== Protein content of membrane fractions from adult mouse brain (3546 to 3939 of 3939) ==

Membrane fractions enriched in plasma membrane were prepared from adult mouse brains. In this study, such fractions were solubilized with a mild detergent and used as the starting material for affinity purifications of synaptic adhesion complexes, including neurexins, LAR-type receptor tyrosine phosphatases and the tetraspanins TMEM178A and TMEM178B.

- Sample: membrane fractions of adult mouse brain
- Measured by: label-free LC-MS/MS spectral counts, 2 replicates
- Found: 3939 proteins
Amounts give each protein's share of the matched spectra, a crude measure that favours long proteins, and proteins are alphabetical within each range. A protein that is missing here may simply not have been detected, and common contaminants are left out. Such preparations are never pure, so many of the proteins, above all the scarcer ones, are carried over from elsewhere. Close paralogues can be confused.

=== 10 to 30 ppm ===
Aladin (Aaas): known location: nucleus and nuclear pore complex; Acetoacetyl-CoA synthetase (Aacs): known location: cytoplasm and cytosol; ATP-binding cassette sub-family C member 5 (Abcc5): known location: basolateral cell membrane and Golgi; Alpha/beta hydrolase domain-containing protein 17A (Abhd17a): known location: cell membrane and recycling endosome membrane; BRISC complex subunit Abraxas 2 (ABRAXAS2): known location: cytoplasm and nucleus; Low molecular weight phosphotyrosine protein phosphatase (ACP1): known location: cytoplasm; Aminoacylase-1 (Acy1): known location: cytoplasm; Cytosolic carboxypeptidase 6 (Agbl4): known location: cytoplasm and cytosol; Cytosolic carboxypeptidase 1 (Agtpbp1): known location: cytoplasm and cytosol; AH receptor-interacting protein (AIP): known location: cytoplasm; A-kinase anchor protein 10, mitochondrial (Akap10): known location: mitochondrion and membrane; A-kinase anchor protein 7 isoforms alpha and beta (AKAP7): known location: lateral cell membrane and apical cell membrane; Ankyrin repeat domain-containing protein 46 (Ankrd46): known location: membrane; Anoctamin-4 (Ano4): known location: cell membrane; Annexin A2 (ANXA2): known location: secreted and extracellular space; AP-3 complex subunit sigma-1 (AP3S1): known location: Golgi and cytoplasmic vesicle membrane; Amyloid-beta A4 precursor protein-binding family A member 2 (Apba2); ADP-ribosylation factor 4 (Arf4): known location: Golgi and membrane; ADP-ribosylation factor GTPase-activating protein 3 (Arfgap3): known location: cytoplasm and Golgi; ADP-ribosylation factor-like protein 1 (ARL1): known location: Golgi and membrane.
Armadillo repeat-containing protein 6 (Armc6); Armadillo-like helical domain-containing protein 3 (Armh3): known location: Golgi and cytoplasm; Arylsulfatase B (Arsb): known location: lysosome and cell surface; Ubiquitin-like-conjugating enzyme ATG3 (Atg3): known location: cytoplasm; Probable phospholipid-transporting ATPase IIB (Atp9b): known location: Golgi; Bcl2-associated agonist of cell death (Bad): known location: mitochondrion and cytoplasm; BAG family molecular chaperone regulator 2 (Bag2); Bcl-2-like protein 1 (Bcl2l1): known location: mitochondrion and cytoplasmic vesicle; Beclin-1 (Becn1): known location: cytoplasm and Golgi; Dual E2 ubiquitin-conjugating enzyme/E3 ubiquitin-protein ligase BIRC6 (Birc6): known location: Golgi and endosome; Bridge-like lipid transfer protein family member 3B (Bltp3b): known location: cytoplasm and cytosol; Vesicle transport protein SEC20 (Bnip1): known location: endoplasmic reticulum and mitochondrion; Serine/threonine-protein kinase B-raf (BRAF): known location: nucleus and cytoplasm; BRO1 domain-containing protein BROX (Brox): known location: nucleus; C2 domain-containing protein 2 (C2cd2): known location: membrane; VWFA and cache domain-containing protein 1 (CACHD1): known location: membrane; Calcium/calmodulin-dependent protein kinase type 1 (CAMK1): known location: cytoplasm and nucleus; Calcium/calmodulin-dependent protein kinase type II subunit gamma (Camk2g): known location: sarcoplasmic reticulum membrane; Calcium/calmodulin-dependent protein kinase kinase 2 (Camkk2): known location: nucleus and cytoplasm; Calmodulin-regulated spectrin-associated protein 1 (Camsap1): known location: cytoplasm and cytoskeleton.
Cerebellin-3 (CBLN3): known location: endoplasmic reticulum and Golgi; Coiled-coil and C2 domain-containing protein 1B (Cc2d1b): known location: nucleus; Coiled-coil domain-containing protein 6 (Ccdc6): known location: cytoplasm and cytoskeleton; Coiled-coil domain-containing protein 85A (Ccdc85a): known location: cell junction and adherens junction; Coiled-coil domain-containing protein 93 (Ccdc93): known location: early endosome; CD151 antigen (Cd151): known location: cell membrane; Cdc42 effector protein 2 (Cdc42ep2): known location: endomembrane system and cytoplasm; CDC42 small effector protein 2 (Cdc42se2): known location: cytoplasm and cytoskeleton; Cadherin-15 (Cdh15): known location: cell membrane; Cerebellar degeneration-related protein 2-like (Cdr2l); CUGBP Elav-like family member 4 (Celf4): known location: nucleus and cytoplasm; Centrosomal protein of 97 kDa (Cep97): known location: cytoplasm and cytoskeleton; Ceramide kinase (Cerk): known location: cytoplasm and cell membrane; Coiled-coil-helix-coiled-coil-helix domain-containing protein 2 (Chchd2): known location: nucleus and mitochondrion; Mitochondrial intermembrane space import and assembly protein 40 (Chchd4): known location: mitochondrion; Choline dehydrogenase, mitochondrial (Chdh): known location: mitochondrion; Serine/threonine-protein kinase Chk1 (CHEK1): known location: nucleus and chromosome; Charged multivesicular body protein 1a (Chmp1a): known location: cytoplasm and endosome membrane; Charged multivesicular body protein 2a (Chmp2a): known location: late endosome membrane and cytoplasm; Charged multivesicular body protein 3 (Chmp3): known location: cytoplasm and cytosol.
Charged multivesicular body protein 5 (Chmp5): known location: cytoplasm and cytosol; Muscarinic acetylcholine receptor M4 (Chrm4): known location: cell membrane and postsynaptic cell membrane; Neuronal acetylcholine receptor subunit alpha-4 (Chrna4): known location: synaptic cell membrane and cell membrane; Cold-inducible RNA-binding protein (Cirbp): known location: nucleus and nucleoplasm; Claudin-12 (Cldn12): known location: cell junction and tight junction; Clavesin-1 (Clvs1): known location: Golgi and early endosome membrane; Protein cornichon homolog 3 (Cnih3): known location: postsynaptic cell membrane; CCR4-NOT transcription complex subunit 10 (Cnot10): known location: cytoplasm and nucleus; CCR4-NOT transcription complex subunit 7 (Cnot7): known location: nucleus and cytoplasm; Cytochrome c oxidase subunit 7A2-like, mitochondrial (Cox7a2l): known location: mitochondrion; Cytochrome c oxidase subunit 7B, mitochondrial (Cox7b): known location: mitochondrion; Complexin-1 (Cplx1): known location: cytoplasm and cytosol; Copine-5 (Cpne5): known location: perikaryon and cell projection; Capping protein-inhibiting regulator of actin dynamics (Cracd): known location: cytoplasm and cytosol; Crk-like protein (CRKL); Carboxy-terminal domain RNA polymerase II polypeptide A small phosphatase 1 (Ctdsp1): known location: nucleus; Protein CutA (Cuta); Cytochrome P450 2D11 (Cyp2d11): known location: endoplasmic reticulum and microsome membrane; Cytochrome P450 4F1 (Cyp4f1/Cyp4f4/Cyp4f3): known location: endoplasmic reticulum and microsome membrane; Cytohesin-1 (Cyth1): known location: cell membrane and cytoplasm.
Disabled homolog 1 (DAB1): known location: cytoplasm; Dynactin subunit 6 (DCTN6): known location: cytoplasm and cytoskeleton; Aromatic-L-amino-acid decarboxylase (Ddc); DENN domain-containing protein 4B (Dennd4b): known location: Golgi; DENN domain-containing protein 5A (Dennd5a): known location: Golgi; Derlin-1 (Derl1): known location: endoplasmic reticulum; Diacylglycerol kinase eta (Dgkh): known location: cytoplasm and cell membrane; Divergent protein kinase domain 2A (Dipk2a): known location: Golgi and cytoplasmic vesicle; DnaJ homolog subfamily B member 5 (Dnajb5); Dolichol kinase (Dolk): known location: endoplasmic reticulum; Dystrobrevin beta (Dtnb): known location: cytoplasm and postsynaptic density; Dual specificity tyrosine-phosphorylation-regulated kinase 1A (DYRK1A/DYRK1B): known location: nucleus; Endothelial differentiation-related factor 1 (EDF1): known location: cytoplasm and nucleus; Etoposide-induced protein 2.4 homolog (EI24): known location: nucleus and cytoplasm; Eukaryotic translation initiation factor 1 (EIF1): known location: cytoplasm; Eukaryotic initiation factor 4A-III (EIF4A3): known location: nucleus and cytoplasm; Eukaryotic translation initiation factor 4E (EIF4E): known location: cytoplasm and p-body; Eukaryotic translation initiation factor 5B (Eif5b): known location: cytoplasm; ELAV-like protein 3 (Elavl3); Ectonucleoside triphosphate diphosphohydrolase 5 (Entpd5): known location: endoplasmic reticulum and secreted.
EPM2A-interacting protein 1 (Epm2aip1): known location: endoplasmic reticulum; Protein EVI2A (Evi2a): known location: membrane; Membrane protein FAM174A (Fam174a): known location: membrane; Protein FAM91A1 (Fam91a1): known location: Golgi and cytoplasmic vesicle; Failed axon connections homolog (Faxc): known location: membrane; F-box/LRR-repeat protein 16 (Fbxl16); F-box/LRR-repeat protein 4 (Fbxl4): known location: cytoplasm and nucleus; FERRY endosomal RAB5 effector complex subunit 3 (Ferry3): known location: cytoplasm and early endosome; Fibroblast growth factor 1 (Fgf1): known location: secreted and cytoplasm; FGFR1 oncogene partner 2 homolog (Fgfr1op2): known location: cytoplasm; Bis(5'-adenosyl)-triphosphatase (Fhit): known location: cytoplasm and nucleus; Filamin-B (Flnb): known location: cytoplasm and cell cortex; Leucine-rich repeat transmembrane protein FLRT1 (Flrt1): known location: cell membrane and endoplasmic reticulum; Fructosamine-3-kinase (Fn3k); Protein farnesyltransferase subunit beta (FNTB); Frataxin, mitochondrial (Fxn): known location: mitochondrion and cytoplasm; Gamma-aminobutyric acid receptor-associated protein-like 1 (Gabarapl1): known location: cytoplasmic vesicle and autophagosome; 1,4-alpha-glucan-branching enzyme (Gbe1); Ganglioside-induced differentiation-associated protein 2 (Gdap2); Glycerophosphoinositol inositolphosphodiesterase GDPD2 (Gdpd2): known location: cell membrane and cytoplasm.
Golgi to ER traffic protein 4 homolog (GET4): known location: cytoplasm and cytosol; ADP-ribosylation factor-binding protein GGA3 (Gga3): known location: Golgi and endosome membrane; Gap junction beta-1 protein (Gjb1): known location: cell membrane and cell junction; Glutaredoxin-2, mitochondrial (Glrx2): known location: mitochondrion and nucleus; Glutaminase liver isoform, mitochondrial (Gls2): known location: mitochondrion; Guanine nucleotide-binding protein G(I)/G(S)/G(O) subunit gamma-13 (Gng13): known location: cell membrane; Glycerol-3-phosphate acyltransferase 4 (Gpat4): known location: endoplasmic reticulum; G-protein-signaling modulator 1 (Gpsm1): known location: cytoplasm and cytosol; Protein C10 (Grcc10): known location: cytoplasm; Delphilin (Grid2ip): known location: postsynaptic cell membrane and cell projection; G protein-coupled receptor kinase 3 (Grk3): known location: postsynapse and presynapse; Germ cell-specific gene 1-like protein (Gsg1l): known location: cell membrane and synapse; Glutathione S-transferase omega-1 (Gsto1): known location: cytoplasm and cytosol; Guanylate kinase (Guk1): known location: photoreceptor inner segment and cytoplasm; Huntingtin-associated protein 1 (Hap1): known location: cytoplasm and presynapse; Host cell factor 1 (HCFC1): known location: cytoplasm and nucleus; E3 ubiquitin-protein ligase HECTD3 (Hectd3): known location: cytoplasm and perinuclear region; E3 ubiquitin-protein ligase HERC2 (HERC2): known location: cytoplasm and cytoskeleton; Adenosine 5'-monophosphoramidase HINT1 (Hint1): known location: cytoplasm and nucleus; Heterogeneous nuclear ribonucleoprotein C (Hnrnpc): known location: nucleus.
Heterogeneous nuclear ribonucleoprotein H2 (Hnrnph2): known location: nucleus and nucleoplasm; Heterogeneous nuclear ribonucleoprotein L-like (Hnrnpll); Hsp70-binding protein 1 (Hspbp1); IgE-binding protein (Iap); Isopentenyl-diphosphate Delta-isomerase 1 (Idi1): known location: peroxisome; Immunoglobulin heavy constant mu (Ighm): known location: secreted and cell membrane; Type II inositol 3,4-bisphosphate 4-phosphatase (Inpp4b); Inositol polyphosphate 5-phosphatase K (Inpp5k): known location: endoplasmic reticulum and cytoplasm; Ras GTPase-activating-like protein IQGAP1 (Iqgap1): known location: cell membrane and nucleus; Isochorismatase domain-containing protein 1 (Isoc1); Integrin beta-5 (Itgb5): known location: cell membrane; Tyrosine-protein kinase JAK2 (JAK2): known location: endomembrane system and cytoplasm; Junctophilin-4 (Jph4): known location: cell membrane and endoplasmic reticulum; Katanin p60 ATPase-containing subunit A-like 1 (Katnal1): known location: cytoplasm and cytoskeleton; Kazrin (Kazn): known location: cell junction and nucleus; A-type potassium channel modulatory protein KCNIP1 (Kcnip1): known location: cell membrane and cytoplasm; ATP-sensitive inward rectifier potassium channel 11 (Kcnj11): known location: membrane; G protein-activated inward rectifier potassium channel 3 (Kcnj9): known location: membrane; Small conductance calcium-activated potassium channel protein 2 (Kcnn2): known location: membrane and cytoplasm; Potassium voltage-gated channel subfamily KQT member 5 (Kcnq5): known location: cell membrane.
BTB/POZ domain-containing protein KCTD3 (Kctd3): known location: cell membrane; Kinesin-associated protein 3 (Kifap3); KIF-binding protein (Kifbp): known location: cytoplasm and cytoskeleton; Laminin subunit beta-1 (Lamb1): known location: secreted and extracellular space; LEM domain-containing protein 2 (Lemd2): known location: nucleus and cytoplasm; Lipoyl synthase, mitochondrial (Lias): known location: mitochondrion; LIM domain-containing protein 2 (Limd2): known location: cytoplasm and nucleus; Hormone-sensitive lipase (Lipe): known location: cell membrane and membrane; Leucine-rich repeat-containing protein 4 (Lrrc4): known location: membrane and postsynaptic cell membrane; Leucine-rich repeat-containing protein 40 (Lrrc40); Protein LSM12 (LSM12): known location: cytoplasm; E3 ubiquitin-protein ligase listerin (Ltn1): known location: cytoplasm and cytosol; Acyl-protein thioesterase 1 (Lypla1): known location: cytoplasm and cell membrane; Lysophospholipase-like protein 1 (Lyplal1): known location: cytoplasm and cytosol; LYR motif-containing protein 4 (Lyrm4): known location: mitochondrion and nucleus; Dolichyl-diphosphooligosaccharide--protein glycosyltransferase subunit MAGT1 (Magt1): known location: cell membrane and endoplasmic reticulum; Microtubule-associated protein 1 light chain 3 alpha (Map1lc3a): known location: endomembrane system and cytoplasmic vesicle; Dual specificity mitogen-activated protein kinase kinase 7 (MAP2K7): known location: nucleus and cytoplasm; Mitogen-activated protein kinase kinase kinase kinase 3 (Map4k3); Mitogen-activated protein kinase 8 (MAPK8): known location: cytoplasm and nucleus.
Megakaryocyte-associated tyrosine-protein kinase (Matk): known location: cytoplasm and membrane; Methylmalonyl-CoA epimerase, mitochondrial (Mcee): known location: mitochondrion; Mucolipin-1 (Mcoln1): known location: late endosome membrane and lysosome; Mitochondrial calcium uniporter regulator 1 (MCUR1): known location: mitochondrion; MTOR-associated protein MEAK7 (Meak7): known location: membrane and cytoplasm; Microfibrillar-associated protein 3-like (MFAP3L): known location: cell membrane and nucleus; Molybdate-anion transporter (MFSD5): known location: cell membrane; Alpha-1,6-mannosyl-glycoprotein 2-beta-N-acetylglucosaminyltransferase (Mgat2): known location: Golgi; E3 ubiquitin-protein ligase MIB2 (Mib2): known location: cytoplasm and endosome; Mitochondrial inner membrane protein Mpv17 (Mpv17): known location: mitochondrion; Large ribosomal subunit protein uL14m (MRPL14): known location: mitochondrion; Large ribosomal subunit protein uL16m (Mrpl16): known location: mitochondrion; Large ribosomal subunit protein mL41 (Mrpl41): known location: mitochondrion; Large ribosomal subunit protein uL29m (Mrpl47): known location: mitochondrion; Large ribosomal subunit protein mL49 (Mrpl49): known location: mitochondrion; Large ribosomal subunit protein mL50 (Mrpl50): known location: mitochondrion; Large ribosomal subunit protein mL53 (MRPL53): known location: mitochondrion; Small ribosomal subunit protein uS17m (Mrps17): known location: mitochondrion; Large ribosomal subunit protein mL66 (Mrps18a): known location: mitochondrion; Small ribosomal subunit protein mS31 (Mrps31): known location: mitochondrion.
Small ribosomal subunit protein uS7m (Mrps7): known location: mitochondrion; Myocardin-related transcription factor B (Mrtfb): known location: nucleus; RNA-binding protein Musashi homolog 1 (Msi1): known location: cytoplasm and nucleus; Unconventional myosin-Ie (Myo1e): known location: cytoplasm and cell junction; Unconventional myosin-IXb (Myo9b): known location: cytoplasm and cell cortex; Arginine-hydroxylase NDUFAF5, mitochondrial (Ndufaf5): known location: mitochondrion; NADH dehydrogenase (ubiquinone) complex I, assembly factor 6 (Ndufaf6): known location: mitochondrion; Protein arginine methyltransferase NDUFAF7, mitochondrial (Ndufaf7): known location: mitochondrion; Peptide-N(4)-(N-acetyl-beta-glucosaminyl)asparagine amidase (Ngly1): known location: cytoplasm; Protein Niban 2 (Niban2): known location: cytoplasm and cytosol; Magnesium transporter NIPA1 (Nipa1): known location: cell membrane and early endosome; Nucleoside diphosphate kinase B (Nme2): known location: cytoplasm and cell projection; NmrA-like family domain-containing protein 1 (Nmral1): known location: cytoplasm and perinuclear region; Carboxyl-terminal PDZ ligand of neuronal nitric oxide synthase protein (NOS1AP): known location: cell projection and filopodium; Neuronal pentraxin-2 (Nptx2): known location: secreted; Neurensin-1 (Nrsn1): known location: membrane and cell projection; Neuronal vesicle trafficking-associated protein 1 (Nsg1): known location: membrane and Golgi; Nuclear migration protein nudC (Nudc): known location: cytoplasm and cytoskeleton; ADP-ribose pyrophosphatase, mitochondrial (Nudt9): known location: mitochondrion; FMR1-interacting protein NUFIP2 (Nufip2): known location: nucleus and cytoplasm.
Nuclear transport factor 2 (NUTF2): known location: cytoplasm and cytosol; Inositol polyphosphate 5-phosphatase OCRL (Ocrl): known location: cytoplasmic vesicle and phagosome membrane; Oligophrenin-1 (OPHN1): known location: postsynapse and presynapse; Protein orai-2 (Orai2): known location: cell membrane; Oxysterol-binding protein-related protein 2 (Osbpl2): known location: cytoplasm and cytosol; Mitochondrial inner membrane protein OXA1L (Oxa1l): known location: mitochondrion; Ig gamma-2A chain C region secreted form (P01864): known location: secreted; Putative monooxygenase p33MONOX (P33monox): known location: cytoplasm; Phosphoprotein associated with glycosphingolipid-enriched microdomains 1 (Pag1): known location: cell membrane; Serine/threonine-protein kinase PAK 2 (PAK2): known location: cytoplasm and nucleus; Partitioning defective 3 homolog (Pard3): known location: cytoplasm and endomembrane system; Probable proline--tRNA ligase, mitochondrial (Pars2): known location: mitochondrion; Alpha-parvin (Parva): known location: cell junction and focal adhesion; Pterin-4-alpha-carbinolamine dehydratase 2 (Pcbd2); Protocadherin alpha-4 (Pcdha4/Pcdha7): known location: cell membrane; Peflin (Pef1): known location: cytoplasm and endoplasmic reticulum; Xaa-Pro dipeptidase (Pepd); Peroxisome biogenesis factor 10 (Pex10): known location: peroxisome; Peroxisome assembly protein 12 (Pex12): known location: peroxisome; Phosphoglucomutase-like protein 5 (Pgm5): known location: cell junction and adherens junction.
Phosphorylase b kinase gamma catalytic chain, skeletal muscle/heart isoform (Phkg1); Pleckstrin homology-like domain family A member 3 (Phlda3): known location: cytoplasm and membrane; PH domain leucine-rich repeat-containing protein phosphatase 1 (Phlpp1): known location: cytoplasm and membrane; Pleckstrin homology domain-containing family A member 1 (Plekha1): known location: cytoplasm and cell membrane; Plasminogen receptor (KT) (Plgrkt): known location: cell membrane; Phospholipid phosphatase 4 (Plpp4): known location: membrane; Purine nucleoside phosphorylase (Pnp): known location: cytoplasm; Pyridoxine-5'-phosphate oxidase (Pnpo); GDP-fucose protein O-fucosyltransferase 2 (Pofut2): known location: endoplasmic reticulum and Golgi; Protein O-glucosyltransferase 3 (Poglut3): known location: endoplasmic reticulum; Protein phosphatase 1 regulatory subunit 14A (Ppp1r14a): known location: cytoplasm; Serine/threonine-protein phosphatase 6 regulatory subunit 1 (Ppp6r1): known location: cytoplasm; PRELI domain containing protein 3A (Prelid3a): known location: mitochondrion; Pre-mRNA-processing-splicing factor 8 (PRPF8): known location: nucleus; Proteasome subunit beta type-6 (Psmb6): known location: cytoplasm and nucleus; 26S proteasome non-ATPase regulatory subunit 8 (Psmd8); Phosphatidylinositol 3,4,5-trisphosphate 3-phosphatase and dual-specificity protein phosphatase PTEN (Pten): known location: cytoplasm and nucleus; Prothymosin alpha (Ptma): known location: nucleus; Protein tyrosine phosphatase type IVA 1 (Ptp4a1): known location: cell membrane and early endosome; Tyrosine-protein phosphatase non-receptor type 2 (Ptpn2): known location: endoplasmic reticulum and nucleus.
Receptor-type tyrosine-protein phosphatase mu (PTPRM): known location: cell membrane; Receptor-type tyrosine-protein phosphatase R (Ptprr): known location: cell membrane and cytoplasm; Uncharacterized protein KIAA0930 homolog (Q3UE31); Protein C1orf43 homolog (Q5XII8): known location: membrane and Golgi; KH domain-containing RNA-binding protein QKI (Qki): known location: nucleus and cytoplasm; Sulfhydryl oxidase 2 (Qsox2): known location: membrane; Ras-related protein Rab-11A (RAB11A): known location: cell membrane and endosome membrane; Ras-related protein Rab-33A (Rab33a): known location: cell membrane; Rab5 GDP/GTP exchange factor (Rabgef1): known location: cytoplasm and early endosome; Geranylgeranyl transferase type-2 subunit beta (Rabggtb); Ras-related C3 botulinum toxin substrate 3 (RAC3): known location: cytoplasm and endomembrane system; mRNA export factor RAE1 (RAE1): known location: cytoplasm and nucleus; Reticulocalbin-1 (Rcn1): known location: endoplasmic reticulum; Reelin (Reln): known location: secreted and extracellular space; Repulsive guidance molecule A (Rgma): known location: cell membrane; Regulator of G-protein signaling 19 (Rgs19): known location: membrane; Regulator of G-protein signaling 8 (Rgs8): known location: cell membrane and membrane; Protein RIC-3 (RIC3): known location: endoplasmic reticulum and Golgi; RING finger and transmembrane domain-containing protein 2 (Rnft2): known location: membrane; Ribonuclease inhibitor (Rnh1): known location: cytoplasm and nucleus.
RUN and FYVE domain-containing protein 1 (Rufy1): known location: early endosome membrane; Small COPII coat GTPase SAR1A (Sar1a/Sar1b): known location: endoplasmic reticulum and Golgi; Stearoyl-CoA desaturase (SCD): known location: endoplasmic reticulum; Signal peptidase complex catalytic subunit SEC11C (Sec11c): known location: endoplasmic reticulum; Protein transport protein Sec61 subunit beta (SEC61B): known location: endoplasmic reticulum; Protein transport protein Sec61 subunit gamma (SEC61G): known location: endoplasmic reticulum; Selenoprotein M (Selenom): known location: cytoplasm and perinuclear region; Selenoprotein W (Selenow): known location: cytoplasm; Serine incorporator 3 (Serinc3): known location: cell membrane and Golgi; Alpha-1-antitrypsin 1-1 (Serpina1a/Serpina1c/Serpina1d): known location: secreted; Actin-histidine N-methyltransferase (Setd3): known location: cytoplasm and nucleus; Protein SETSIP (SETSIP/SET): known location: cytoplasm and nucleus; Probable helicase senataxin (Setx): known location: nucleus and nucleoplasm; Splicing factor 3B subunit 3 (SF3B3): known location: nucleus; Endophilin-A2 (Sh3gl1): known location: cytoplasm and early endosome membrane; Protein shisa-4 (Shisa4): known location: membrane; Signal-induced proliferation-associated 1-like protein 2 (Sipa1l2); Synaptic vesicular amine transporter (Slc18a2): known location: cytoplasmic vesicle and secretory vesicle; Vesicular acetylcholine transporter (Slc18a3): known location: cytoplasmic vesicle and secretory vesicle; Mitochondrial 2-oxodicarboxylate carrier (Slc25a21): known location: mitochondrion.
Mitochondrial S-adenosylmethionine carrier protein (Slc25a26): known location: mitochondrion; Solute carrier family 26 member 6 (Slc26a6): known location: cell membrane and apical cell membrane; Long-chain fatty acid transport protein 2 (Slc27a2): known location: endoplasmic reticulum and peroxisome; Proton-coupled zinc antiporter SLC30A5 (Slc30a5): known location: Golgi and cytoplasmic vesicle; Solute carrier family 41 member 3 (Slc41a3): known location: mitochondrion; Anion exchange protein 2 (Slc4a2): known location: apical cell membrane and basolateral cell membrane; Sodium-dependent multivitamin transporter (Slc5a6): known location: cell membrane and apical cell membrane; High affinity choline transporter 1 (Slc5a7): known location: presynaptic cell membrane and cell projection; Cationic amino acid transporter 4 (Slc7a4): known location: membrane; Slit homolog 2 protein (SLIT2): known location: secreted; Small integral membrane protein 20 (Smim20): known location: mitochondrion and secreted; Small integral membrane protein 8 (Smim8): known location: membrane; Sphingomyelin phosphodiesterase (Smpd1): known location: lysosome and lipid droplet; Synaptosomal-associated protein 23 (Snap23): known location: cell membrane and synapse; U5 small nuclear ribonucleoprotein 200 kDa helicase (Snrnp200): known location: nucleus; Beta-2-syntrophin (SNTB2): known location: membrane and cytoplasmic vesicle; Sorting nexin-30 (Snx30): known location: early endosome membrane; Son of sevenless homolog 1 (Sos1); Sperm-associated antigen 1 (Spag1): known location: cytoplasm and dynein axonemal particle; Spermatogenesis-associated serine-rich protein 2 (Spats2): known location: cytoplasm.
Signal peptidase complex subunit 3 (SPCS3): known location: endoplasmic reticulum; SPRY domain-containing protein 4 (Spryd4); Serine palmitoyltransferase 2 (SPTLC2): known location: endoplasmic reticulum; Sequestosome-1 (Sqstm1): known location: cytoplasmic vesicle and autophagosome; Lupus La protein (SSB): known location: nucleus; Translocon-associated protein subunit alpha (SSR1): known location: endoplasmic reticulum; Somatostatin receptor type 2 (Sstr2): known location: cell membrane and cytoplasm; Signal transducer and activator of transcription 3 (STAT3): known location: cytoplasm and nucleus; Metalloreductase STEAP3 (Steap3): known location: endosome membrane; Serine/threonine-protein kinase STK11 (Stk11): known location: nucleus and cytoplasm; Serine/threonine-protein kinase 16 (Stk16): known location: cytoplasm and perinuclear region; Stathmin-2 (Stmn2): known location: cytoplasm and perinuclear region; Stomatin (Stom): known location: cell membrane and cytoplasm; Stonin-2 (Ston2): known location: cytoplasm and membrane; Small VCP/p97-interacting protein (Svip): known location: membrane and smooth endoplasmic reticulum membrane; Synapse differentiation-inducing gene protein 1 (Syndig1): known location: cell membrane and early endosome membrane; TBC1 domain family member 10A (Tbc1d10a): known location: cell projection and microvillus; Serine/threonine-protein kinase TBK1 (Tbk1): known location: cytoplasm; Ribosome quality control complex subunit TCF25 (Tcf25): known location: nucleus and cytoplasm; Tyrosine 3-monooxygenase (Th): known location: cytoplasm and perinuclear region.
Rho guanine nucleotide exchange factor TIAM2 (Tiam2): known location: cytoplasm and cell projection; Fructose-2,6-bisphosphatase TIGAR (Tigar): known location: cytoplasm and nucleus; Thymidine kinase 2, mitochondrial (TK2): known location: mitochondrion; TLC domain-containing protein 1 (Tlcd1): known location: cell membrane; TLC domain-containing protein 4 (Tlcd4): known location: membrane; Transmembrane emp24 domain-containing protein 5 (Tmed5): known location: endoplasmic reticulum and Golgi; Transmembrane protein 100 (Tmem100): known location: cell membrane and membrane; Transmembrane protein 192 (Tmem192): known location: lysosome and late endosome; Transmembrane protein 205 (Tmem205): known location: membrane; Transmembrane protein 229A (Tmem229a): known location: membrane; Transmembrane protein 47 (TMEM47): known location: membrane and cell junction; Transmembrane protein 50B (TMEM50B): known location: endoplasmic reticulum and Golgi; Transmembrane protein 62 (Tmem62): known location: membrane; Lamina-associated polypeptide 2, isoforms beta/delta/epsilon/gamma (Tmpo): known location: nucleus and chromosome; Mitochondrial import receptor subunit TOM5 homolog (Tomm5): known location: mitochondrion; DNA topoisomerase 2-beta (TOP2B): known location: nucleus and nucleolus; Trafficking protein particle complex subunit 2B (Trappc2b): known location: cytoplasm and perinuclear region; Trafficking protein particle complex subunit 4 (Trappc4): known location: postsynaptic cell membrane and Golgi; E3 ubiquitin-protein ligase TRIM32 (Trim32): known location: cytoplasm; Multifunctional methyltransferase subunit TRM112-like protein (Trmt112): known location: nucleus and nucleoplasm.
TSC22 domain family protein 4 (Tsc22d4): known location: nucleus and cytoplasm; Tetraspanin-15 (Tspan15): known location: cell membrane and late endosome membrane; Tetratricopeptide repeat protein 9A (Ttc9); Tetratricopeptide repeat protein 9B (Ttc9b); Tubulin alpha-8 chain (Tuba8): known location: cytoplasm and cytoskeleton; Thioredoxin domain-containing protein 12 (TXNDC12): known location: endoplasmic reticulum; Splicing factor U2AF 35 kDa subunit (U2AF1): known location: nucleus; Splicing factor U2AF 65 kDa subunit (U2AF2): known location: nucleus; SUMO-activating enzyme subunit 2 (UBA2): known location: cytoplasm and nucleus; Ubiquitin-conjugating enzyme E2 D2 (UBE2D2); Ubiquitin-conjugating enzyme E2 K (UBE2K): known location: cytoplasm; Ubiquitin-conjugating enzyme E2 variant 2 (Ube2v2); Ubiquitin-protein ligase E3A (Ube3a): known location: cytoplasm and nucleus; Ubiquitin conjugation factor E4 A (Ube4a): known location: cytoplasm; Ubiquilin-1 (Ubqln1): known location: nucleus and cytoplasm; Ubiquitin domain-containing protein 2 (Ubtd2): known location: cytoplasm; Ubiquitin recognition factor in ER-associated degradation protein 1 (Ufd1): known location: nucleus and cytoplasm; Ubiquitin carboxyl-terminal hydrolase 10 (Usp10): known location: cytoplasm and nucleus; UDP-glucuronic acid decarboxylase 1 (Uxs1): known location: Golgi; Intermembrane lipid transfer protein VPS13B (VPS13B): known location: recycling endosome membrane and cytoplasmic vesicle.
Vacuolar protein sorting-associated protein 28 homolog (Vps28): known location: cytoplasm and endosome; Vacuolar protein sorting-associated protein 37C (Vps37c): known location: late endosome membrane; V-set and transmembrane domain-containing protein 2B (VSTM2B): known location: membrane; Actin-binding protein WASF2 (Wasf2): known location: cytoplasm and cytoskeleton; WD repeat-containing protein 20 (Wdr20): known location: cytoplasm and nucleus; tRNA (34-2'-O)-methyltransferase regulator WDR6 (Wdr6): known location: cytoplasm; WD repeat-containing protein 81 (Wdr81): known location: early endosome membrane and late endosome membrane; Protein YIPF3 (Yipf3): known location: cell membrane and Golgi; 3'-5' RNA helicase YTHDC2 (Ythdc2): known location: cytoplasm and perinuclear region; Palmitoyltransferase ZDHHC20 (Zdhhc20): known location: Golgi and cell membrane; Palmitoyltransferase ZDHHC8 (Zdhhc8): known location: Golgi and mitochondrion; Zinc finger RNA-binding protein (Zfr): known location: nucleus and cytoplasm; Zinc finger FYVE domain-containing protein 1 (Zfyve1): known location: Golgi and endoplasmic reticulum; Protein ZNF365 (Znf365): known location: cytoplasm and cytoskeleton.